RAB5C RAB5C, member RAS onco family, Felis catus

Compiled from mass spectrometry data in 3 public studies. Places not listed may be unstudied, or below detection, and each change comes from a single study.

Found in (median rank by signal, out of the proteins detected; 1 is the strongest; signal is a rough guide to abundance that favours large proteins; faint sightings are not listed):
- connective tissue — rank 270 of 1800 (1 study)
- oocytes — rank 960 of 3200 (1 study)
- skeletal muscle — rank 840 of 2100 (1 study)
- blood serum — rank 830 of 1600 (1 study)